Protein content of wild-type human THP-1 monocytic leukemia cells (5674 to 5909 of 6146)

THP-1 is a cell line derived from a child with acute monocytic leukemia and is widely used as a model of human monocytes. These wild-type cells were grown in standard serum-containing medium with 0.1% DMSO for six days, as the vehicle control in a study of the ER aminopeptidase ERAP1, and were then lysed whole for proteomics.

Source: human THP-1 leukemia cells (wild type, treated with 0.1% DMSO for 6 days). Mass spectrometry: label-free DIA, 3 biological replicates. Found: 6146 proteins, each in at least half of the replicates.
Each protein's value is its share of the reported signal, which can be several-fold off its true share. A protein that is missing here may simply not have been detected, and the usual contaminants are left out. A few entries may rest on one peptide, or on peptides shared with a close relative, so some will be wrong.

| rank | gene | accession | name | share (ppm) |
| --- | --- | --- | --- | --- |
| 5674 | PAK6-AS1 | Q8N910 | Putative uncharacterized protein PAK6-AS1 | 2.1 |
| 5675 | PKP3 | Q9Y446 | Plakophilin-3 | 2.1 |
| 5676 | CEPT1 | Q9Y6K0 | Choline/ethanolaminephosphotransferase 1 | 2.1 |
| 5677 | MTCL3 | Q5TF21 | Microtubule cross-linking factor 3 | 2.1 |
| 5678 | RNF181 | Q9P0P0 | E3 ubiquitin-protein ligase RNF181 | 2.1 |
| 5679 | RNF145 | Q96MT1 | RING finger protein 145 | 2.1 |
| 5680 | BBX | Q8WY36 | HMG box transcription factor BBX | 2.1 |
| 5681 | TBC1D1 | Q86TI0 | TBC1 domain family member 1 | 2.1 |
| 5682 | ZFYVE27 | Q5T4F4 | Protrudin | 2.1 |
| 5683 | RAD51D | O75771 | DNA repair protein RAD51 homolog 4 | 2.1 |
| 5684 | TOR1A | O14656 | Torsin-1A | 2.1 |
| 5685 | WASF1 | Q92558 | Actin-binding protein WASF1 | 2.1 |
| 5686 | HAUS4 | Q9H6D7 | HAUS augmin-like complex subunit 4 | 2.1 |
| 5687 | MPP2 | Q14168 | MAGUK p55 subfamily member 2 | 2.1 |
| 5688 | FBXO9 | Q9UK97 | F-box only protein 9 | 2.1 |
| 5689 | GGCX | P38435 | Vitamin K-dependent gamma-carboxylase | 2.1 |
| 5690 | APRG1 | Q8IVJ8 | APRG1 tumor suppressor candidate | 2.1 |
| 5691 | PIRT | P0C851 | Phosphoinositide-interacting protein | 2.1 |
| 5692 | GLI3 | P10071 | Transcriptional activator GLI3 | 2.1 |
| 5693 | PPP1R21 | Q6ZMI0 | Protein phosphatase 1 regulatory subunit 21 | 2.1 |
| 5694 | TMEM131 | Q92545 | Transmembrane protein 131 | 2.1 |
| 5695 | ADAM5 | Q6NVV9 | Putative disintegrin and metalloproteinase domain-containing protein 5 | 2.1 |
| 5696 | LMX1B | O60663 | LIM homeobox transcription factor 1-beta | 2.1 |
| 5697 | WDR83OS | Q9Y284 | PAT complex subunit Asterix | 2.1 |
| 5698 | HJURP | Q8NCD3 | Holliday junction recognition protein | 2.1 |
| 5699 | ADAT1 | Q9BUB4 | tRNA-specific adenosine deaminase 1 | 2.1 |
| 5700 | CAMSAP1 | Q5T5Y3 | Calmodulin-regulated spectrin-associated protein 1 | 2.1 |
| 5701 | NUTM2G | Q5VZR2 | NUT family member 2G | 2.1 |
| 5702 | GLDC | P23378 | Glycine dehydrogenase (decarboxylating), mitochondrial | 2.1 |
| 5703 | ELOVL5 | Q9NYP7 | Very long chain fatty acid elongase 5 | 2.1 |
| 5704 | ZFYVE1 | Q9HBF4 | Zinc finger FYVE domain-containing protein 1 | 2.1 |
| 5705 | SUN1 | O94901 | SUN domain-containing protein 1 | 2.1 |
| 5706 | GLYATL1B | A0A0U1RQE8 | Putative glycine N-acyltransferase-like protein 1B | 2.1 |
| 5707 | EYA3 | Q99504 | Protein phosphatase EYA3 | 2.1 |
| 5708 | BRF2 | Q9HAW0 | Transcription factor IIIB 50 kDa subunit | 2.1 |
| 5709 | SENP7 | Q9BQF6 | Sentrin-specific protease 7 | 2.1 |
| 5710 | IL18RAP | O95256 | Interleukin-18 receptor accessory protein | 2 |
| 5711 | AASDH | Q4L235 | Beta-alanine-activating enzyme | 2 |
| 5712 | ABHD16B | Q9H3Z7 | ABHD16B | 2 |
| 5713 | TNFSF13 | O75888 | Tumor necrosis factor ligand superfamily member 13 | 2 |
| 5714 | PGAP1 | Q75T13 | GPI inositol-deacylase | 2 |
| 5715 | PCBP4 | P57723 | Poly(rC)-binding protein 4 | 2 |
| 5716 | SOX5 | P35711 | Transcription factor SOX-5 | 2 |
| 5717 | ATOH7 | Q8N100 | Transcription factor ATOH7 | 2 |
| 5718 | NPEPL1 | Q8NDH3 | Probable aminopeptidase NPEPL1 | 2 |
| 5719 | CALML4 | Q96GE6 | Calmodulin-like protein 4 | 2 |
| 5720 | FAM76A | Q8TAV0 | Protein FAM76A | 2 |
| 5721 | ZNF672 | Q499Z4 | Zinc finger protein 672 | 2 |
| 5722 | RIOX1 | Q9H6W3 | Ribosomal oxygenase 1 | 2 |
| 5723 | ZWILCH | Q9H900 | Protein zwilch homolog | 2 |
| 5724 | NSD2 | O96028 | Histone-lysine N-methyltransferase NSD2 | 2 |
| 5725 | MTMR8 | Q96EF0 | Phosphatidylinositol-3,5-bisphosphate 3-phosphatase MTMR8 | 2 |
| 5726 | MC3R | P41968 | Melanocortin receptor 3 | 2 |
| 5727 | CDC42SE1 | Q9NRR8 | CDC42 small effector protein 1 | 2 |
| 5728 | CRHR1 | P34998 | Corticotropin-releasing factor receptor 1 | 2 |
| 5729 | GALNT9 | Q9HCQ5 | Polypeptide N-acetylgalactosaminyltransferase 9 | 2 |
| 5730 | IGFBP7 | Q16270 | Insulin-like growth factor-binding protein 7 | 2 |
| 5731 | TBC1D31 | Q96DN5 | TBC1 domain family member 31 | 2 |
| 5732 | SYNPO | Q8N3V7 | Synaptopodin | 2 |
| 5733 | SAMD4B | Q5PRF9 | Protein Smaug homolog 2 | 2 |
| 5734 | SMIM12 | Q96EX1 | Small integral membrane protein 12 | 2 |
| 5735 | C2CD5 | Q86YS7 | C2 domain-containing protein 5 | 2 |
| 5736 | RHOU | Q7L0Q8 | Rho-related GTP-binding protein RhoU | 2 |
| 5737 | PIEZO1 | Q92508 | Piezo-type mechanosensitive ion channel component 1 | 2 |
| 5738 | TMEM139 | Q8IV31 | Transmembrane protein 139 | 2 |
| 5739 | LPIN2 | Q92539 | Phosphatidate phosphatase LPIN2 | 2 |
| 5740 | FAM81A | Q8TBF8 | Protein FAM81A | 2 |
| 5741 | SLC7A10 | Q9NS82 | Asc-type amino acid transporter 1 | 1.9 |
| 5742 | ANAPC16 | Q96DE5 | Anaphase-promoting complex subunit 16 | 1.9 |
| 5743 | FAM216B | Q8N7L0 | Protein FAM216B | 1.9 |
| 5744 | ACYP2 | P14621 | Acylphosphatase-2 | 1.9 |
| 5745 | B3GNT5 | Q9BYG0 | Lactosylceramide 1,3-N-acetyl-beta-D-glucosaminyltransferase | 1.9 |
| 5746 | CCDC185 | Q8N715 | Coiled-coil domain-containing protein 185 | 1.9 |
| 5747 | SRXN1 | Q9BYN0 | Sulfiredoxin-1 | 1.9 |
| 5748 | H2BC26 | Q8N257 | Histone H2B type 3-B | 1.9 |
| 5749 | ZNF185 | O15231 | Zinc finger protein 185 | 1.9 |
| 5750 | GIPC3 | Q8TF64 | PDZ domain-containing protein GIPC3 | 1.9 |
| 5751 | CDH16 | O75309 | Cadherin-16 | 1.9 |
| 5752 | EPB41L4A | Q9HCS5 | Band 4.1-like protein 4A | 1.9 |
| 5753 | ZNF804B | A4D1E1 | Zinc finger protein 804B | 1.9 |
| 5754 | IQSEC3 | Q9UPP2 | IQ motif and SEC7 domain-containing protein 3 | 1.9 |
| 5755 | RND2 | P52198 | Rho-related GTP-binding protein RhoN | 1.9 |
| 5756 | NKAPL | Q5M9Q1 | NKAP-like protein | 1.9 |
| 5757 | THY1 | P04216 | Thy-1 membrane glycoprotein | 1.9 |
| 5758 | PRKCG | P05129 | Protein kinase C gamma type | 1.9 |
| 5759 | EVX2 | Q03828 | Homeobox even-skipped homolog protein 2 | 1.9 |
| 5760 | MCUR1 | Q96AQ8 | Mitochondrial calcium uniporter regulator 1 | 1.9 |
| 5761 | ARHGAP11A | Q6P4F7 | Rho GTPase-activating protein 11A | 1.9 |
| 5762 | LIN7A | O14910 | Protein lin-7 homolog A | 1.9 |
| 5763 | HS1BP3 | Q53T59 | HCLS1-binding protein 3 | 1.9 |
| 5764 | SWSAP1 | Q6NVH7 | ATPase SWSAP1 | 1.8 |
| 5765 | FOXJ2 | Q9P0K8 | Forkhead box protein J2 | 1.8 |
| 5766 | UGT1A5 | P35504 | UDP-glucuronosyltransferase 1A5 | 1.8 |
| 5767 | ADRA1D | P25100 | Alpha-1D adrenergic receptor | 1.8 |
| 5768 | DRD4 | P21917 | D(4) dopamine receptor | 1.8 |
| 5769 | GNAT2 | P19087 | Guanine nucleotide-binding protein G(t) subunit alpha-2 | 1.8 |
| 5770 | PALD1 | Q9ULE6 | Paladin | 1.8 |
| 5771 | MZT1 | Q08AG7 | Mitotic-spindle organizing protein 1 | 1.8 |
| 5772 | ZNG1B | Q8IUF1 | Zinc-regulated GTPase metalloprotein activator 1B | 1.8 |
| 5773 | FPGT | O14772 | Fucose-1-phosphate guanylyltransferase | 1.8 |
| 5774 | FAM53B | Q14153 | Protein FAM53B | 1.8 |
| 5775 | NEUROG1 | Q92886 | Neurogenin-1 | 1.8 |
| 5776 | CLN5 | O75503 | Bis(monoacylglycero)phosphate synthase CLN5 | 1.8 |
| 5777 | TUBG2 | Q9NRH3 | Tubulin gamma-2 chain | 1.8 |
| 5778 | PISD | Q9UG56 | Phosphatidylserine decarboxylase proenzyme, mitochondrial | 1.8 |
| 5779 | ALAS2 | P22557 | 5-aminolevulinate synthase, erythroid-specific, mitochondrial | 1.8 |
| 5780 | MTBP | Q96DY7 | Mdm2-binding protein | 1.8 |
| 5781 | IRS4 | O14654 | Insulin receptor substrate 4 | 1.8 |
| 5782 | RNF146 | Q9NTX7 | E3 ubiquitin-protein ligase RNF146 | 1.8 |
| 5783 | CHAT | P28329 | Choline O-acetyltransferase | 1.7 |
| 5784 | CHST11 | Q9NPF2 | Carbohydrate sulfotransferase 11 | 1.7 |
| 5785 | BMERB1 | Q96MC5 | bMERB domain-containing protein 1 | 1.7 |
| 5786 | FAM118B | Q9BPY3 | Protein FAM118B | 1.7 |
| 5787 | ZNF33A | Q06730 | Zinc finger protein 33A | 1.7 |
| 5788 | SPACA5B | SPACA5B |  | 1.7 |
| 5789 | NEDD1 | Q8NHV4 | Protein NEDD1 | 1.7 |
| 5790 | LINC01619 | G3V211 | Uncharacterized protein encoded by LINC01619 | 1.7 |
| 5791 | TAF5L | O75529 | TAF5-like RNA polymerase II p300/CBP-associated factor-associated factor 65 kDa subunit 5L | 1.7 |
| 5792 | GPAT3 | Q53EU6 | Glycerol-3-phosphate acyltransferase 3 | 1.7 |
| 5793 | GNAQ | P50148 | Guanine nucleotide-binding protein G(q) subunit alpha | 1.7 |
| 5794 | C13orf42 | A0A1B0GVH6 | Uncharacterized protein C13orf42 | 1.7 |
| 5795 | TMEM65 | Q6PI78 | Transmembrane protein 65 | 1.7 |
| 5796 | TAS2R40 | P59535 | Taste receptor type 2 member 40 | 1.7 |
| 5797 | TRIM71 | Q2Q1W2 | E3 ubiquitin-protein ligase TRIM71 | 1.7 |
| 5798 | CINP | Q9BW66 | Cyclin-dependent kinase 2-interacting protein | 1.7 |
| 5799 | LEPROT | O15243 | Leptin receptor gene-related protein | 1.7 |
| 5800 | DNM1P46 | Q6ZS02 | Putative GED domain-containing protein DNM1P46 | 1.7 |
| 5801 | FYN | P06241 | Tyrosine-protein kinase Fyn | 1.7 |
| 5802 | OR10X1 | Q8NGY0 | Olfactory receptor 10X1 | 1.7 |
| 5803 | TRIM41 | Q8WV44 | E3 ubiquitin-protein ligase TRIM41 | 1.7 |
| 5804 | RNF169 | Q8NCN4 | E3 ubiquitin-protein ligase RNF169 | 1.7 |
| 5805 | EGLN3 | Q9H6Z9 | Prolyl hydroxylase EGLN3 | 1.7 |
| 5806 | ANKRD9 | Q96BM1 | Ankyrin repeat domain-containing protein 9 | 1.7 |
| 5807 | JTB | O76095 | Protein JTB | 1.6 |
| 5808 | SOBP | A7XYQ1 | Sine oculis-binding protein homolog | 1.6 |
| 5809 | CLDN16 | Q9Y5I7 | Claudin-16 | 1.6 |
| 5810 | NFATC3 | Q12968 | Nuclear factor of activated T-cells, cytoplasmic 3 | 1.6 |
| 5811 | MTFR1L | Q9H019 | Mitochondrial fission regulator 1-like | 1.6 |
| 5812 | WDTC1 | Q8N5D0 | WD and tetratricopeptide repeats protein 1 | 1.6 |
| 5813 | HECTD4 | Q9Y4D8 | Probable E3 ubiquitin-protein ligase HECTD4 | 1.6 |
| 5814 | IPPK | Q9H8X2 | Inositol-pentakisphosphate 2-kinase | 1.6 |
| 5815 | KLF5 | Q13887 | Krueppel-like factor 5 | 1.6 |
| 5816 | AGTPBP1 | Q9UPW5 | Cytosolic carboxypeptidase 1 | 1.6 |
| 5817 | RHOV | Q96L33 | Rho-related GTP-binding protein RhoV | 1.6 |
| 5818 | TMPPE | Q6ZT21 | Transmembrane protein with metallophosphoesterase domain | 1.6 |
| 5819 | PHOSPHO1 | Q8TCT1 | Phosphoethanolamine/phosphocholine phosphatase | 1.6 |
| 5820 | MBNL3 | Q9NUK0 | Muscleblind-like protein 3 | 1.6 |
| 5821 | PRAMEF2 | O60811 | PRAME family member 2 | 1.6 |
| 5822 | RIMS4 | Q9H426 | Regulating synaptic membrane exocytosis protein 4 | 1.6 |
| 5823 | PDLIM5 | Q96HC4 | PDZ and LIM domain protein 5 | 1.6 |
| 5824 | RCVRN | P35243 | Recoverin | 1.6 |
| 5825 | LHFPL5 | Q8TAF8 | LHFPL tetraspan subfamily member 5 protein | 1.6 |
| 5826 | FCHSD2 | O94868 | F-BAR and double SH3 domains protein 2 | 1.6 |
| 5827 | CLIC3 | O95833 | Chloride intracellular channel protein 3 | 1.6 |
| 5828 | SEMA4F | O95754 | Semaphorin-4F | 1.6 |
| 5829 | RNF152 | Q8N8N0 | E3 ubiquitin-protein ligase RNF152 | 1.6 |
| 5830 | XKRX | Q6PP77 | XK-related protein 2 | 1.6 |
| 5831 | NEK5 | Q6P3R8 | Serine/threonine-protein kinase Nek5 | 1.6 |
| 5832 | LRRC72 | A6NJI9 | Leucine-rich repeat-containing protein 72 | 1.6 |
| 5833 | VEPH1 | Q14D04 | Ventricular zone-expressed PH domain-containing protein homolog 1 | 1.6 |
| 5834 | CDCA2 | Q69YH5 | Cell division cycle-associated protein 2 | 1.5 |
| 5835 | PUS3 | Q9BZE2 | tRNA pseudouridine(38/39) synthase | 1.5 |
| 5836 | ANKRD2 | Q9GZV1 | Ankyrin repeat domain-containing protein 2 | 1.5 |
| 5837 | VWA3B | Q502W6 | von Willebrand factor A domain-containing protein 3B | 1.5 |
| 5838 | PLEKHA8 | Q96JA3 | Pleckstrin homology domain-containing family A member 8 | 1.5 |
| 5839 | NLRP5 | P59047 | NACHT, LRR and PYD domains-containing protein 5 | 1.5 |
| 5840 | DNMBP | Q6XZF7 | Dynamin-binding protein | 1.5 |
| 5841 | PI4K2B | Q8TCG2 | Phosphatidylinositol 4-kinase type 2-beta | 1.5 |
| 5842 | TMPRSS11B | Q86T26 | Transmembrane protease serine 11B | 1.5 |
| 5843 | NETO2 | Q8NC67 | Neuropilin and tolloid-like protein 2 | 1.5 |
| 5844 | CTSO | P43234 | Cathepsin O | 1.5 |
| 5845 | KIF14 | Q15058 | Kinesin-like protein KIF14 | 1.5 |
| 5846 | ICAM1 | P05362 | Intercellular adhesion molecule 1 | 1.5 |
| 5847 | WDR59 | Q6PJI9 | GATOR2 complex protein WDR59 | 1.5 |
| 5848 | OTOG | Q6ZRI0 | Otogelin | 1.5 |
| 5849 | CDK11A | Q9UQ88 | Cyclin-dependent kinase 11A | 1.5 |
| 5850 | HDAC9 | Q9UKV0 | Histone deacetylase 9 | 1.5 |
| 5851 | SLC39A1 | Q9NY26 | Zinc transporter ZIP1 | 1.5 |
| 5852 | MAP3K6 | O95382 | Mitogen-activated protein kinase kinase kinase 6 | 1.5 |
| 5853 | OTOL1 | A6NHN0 | Otolin-1 | 1.4 |
| 5854 | TRIM61 | Q5EBN2 | Putative tripartite motif-containing protein 61 | 1.4 |
| 5855 | DENND1C | Q8IV53 | DENN domain-containing protein 1C | 1.4 |
| 5856 | DNMT3B | Q9UBC3 | DNA (cytosine-5)-methyltransferase 3B | 1.4 |
| 5857 | ASB9 | Q96DX5 | Ankyrin repeat and SOCS box protein 9 | 1.4 |
| 5858 | AFF4 | Q9UHB7 | AF4/FMR2 family member 4 | 1.4 |
| 5859 | GSC2 | O15499 | Homeobox protein goosecoid-2 | 1.4 |
| 5860 | FAM234B | A2RU67 | Protein FAM234B | 1.4 |
| 5861 | TMEM67 | Q5HYA8 | Meckelin | 1.4 |
| 5862 | SNX24 | Q9Y343 | Sorting nexin-24 | 1.4 |
| 5863 | XPR1 | Q9UBH6 | Solute carrier family 53 member 1 | 1.4 |
| 5864 | HDAC6 | Q9UBN7 | Protein deacetylase HDAC6 | 1.4 |
| 5865 | UBE2NL | Q5JXB2 | Putative ubiquitin-conjugating enzyme E2 N-like | 1.4 |
| 5866 | MLLT6 | P55198 | Protein AF-17 | 1.4 |
| 5867 | RIN1 | Q13671 | Ras and Rab interactor 1 | 1.4 |
| 5868 | GPRIN2 | O60269 | G protein-regulated inducer of neurite outgrowth 2 | 1.4 |
| 5869 | CHRND | Q07001 | Acetylcholine receptor subunit delta | 1.4 |
| 5870 | ZNF57 | Q68EA5 | Zinc finger protein 57 | 1.4 |
| 5871 | ANKRD20A12P | Q8NF67 | Putative ankyrin repeat domain-containing protein 20A12 pseudogene | 1.4 |
| 5872 | GABRA1 | P14867 | Gamma-aminobutyric acid receptor subunit alpha-1 | 1.4 |
| 5873 | SLC5A6 | Q9Y289 | Sodium-dependent multivitamin transporter | 1.4 |
| 5874 | SMIM15 | Q7Z3B0 | Small integral membrane protein 15 | 1.3 |
| 5875 | SP6 | Q3SY56 | Transcription factor Sp6 | 1.3 |
| 5876 | EFNB1 | P98172 | Ephrin-B1 | 1.3 |
| 5877 | ADAM7 | Q9H2U9 | Disintegrin and metalloproteinase domain-containing protein 7 | 1.3 |
| 5878 | ZSCAN5C | A6NGD5 | Zinc finger and SCAN domain-containing protein 5C | 1.3 |
| 5879 | EDN2 | P20800 | Endothelin-2 | 1.3 |
| 5880 | NFATC2IP | Q8NCF5 | NFATC2-interacting protein | 1.3 |
| 5881 | LMBR1L | Q6UX01 | Protein LMBR1L | 1.3 |
| 5882 | TRBJ2-3 | A0A0B4J200 | T cell receptor beta joining 2-3 | 1.3 |
| 5883 | NPFFR2 | Q9Y5X5 | Neuropeptide FF receptor 2 | 1.3 |
| 5884 | FSTL3 | O95633 | Follistatin-related protein 3 | 1.3 |
| 5885 | TSPYL5 | Q86VY4 | Testis-specific Y-encoded-like protein 5 | 1.3 |
| 5886 | SLC18A1 | P54219 | Chromaffin granule amine transporter | 1.3 |
| 5887 | CRYBG2 | Q8N1P7 | Beta/gamma crystallin domain-containing protein 2 | 1.3 |
| 5888 | METTL21EP | A6NDL7 | Putative methyltransferase-like protein 21E pseudogene | 1.3 |
| 5889 | MDFIC | Q9P1T7 | MyoD family inhibitor domain-containing protein | 1.3 |
| 5890 | DNAAF4 | Q8WXU2 | Dynein axonemal assembly factor 4 | 1.3 |
| 5891 | C9orf43 | Q8TAL5 | Uncharacterized protein C9orf43 | 1.3 |
| 5892 | FAM30A | Q9NZY2 | Putative uncharacterized protein FAM30A | 1.3 |
| 5893 | LKAAEAR1 | Q8TD35 | Protein LKAAEAR1 | 1.3 |
| 5894 | REX1BD | Q96EN9 | Required for excision 1-B domain-containing protein | 1.3 |
| 5895 | SCGB3A2 | Q96PL1 | Secretoglobin family 3A member 2 | 1.3 |
| 5896 | OPN3 | Q9H1Y3 | Opsin-3 | 1.3 |
| 5897 | KLHDC8B | Q8IXV7 | Kelch domain-containing protein 8B | 1.3 |
| 5898 | FMO5 | P49326 | Flavin-containing monooxygenase 5 | 1.3 |
| 5899 | KIZ | Q2M2Z5 | Centrosomal protein kizuna | 1.2 |
| 5900 | SLC41A3 | Q96GZ6 | Solute carrier family 41 member 3 | 1.2 |
| 5901 | SLC27A4 | Q6P1M0 | Long-chain fatty acid transport protein 4 | 1.2 |
| 5902 | IRGC | Q6NXR0 | Interferon-inducible GTPase 5 | 1.2 |
| 5903 | FABP7 | O15540 | Fatty acid-binding protein, brain | 1.2 |
| 5904 | PHETA1 | Q8N4B1 | Sesquipedalian-1 | 1.2 |
| 5905 | AMDHD1 | Q96NU7 | Probable imidazolonepropionase | 1.2 |
| 5906 | LINC02908 | Q6ZV77 | Putative uncharacterized protein LINC02908 | 1.2 |
| 5907 | TAPT1 | Q6NXT6 | Transmembrane anterior posterior transformation protein 1 homolog | 1.2 |
| 5908 | RHPN1-AS1 | Q9BWJ2 | Putative uncharacterized protein encoded by RHPN1-AS1 | 1.2 |
| 5909 | ARL13B | Q3SXY8 | ADP-ribosylation factor-like protein 13B | 1.2 |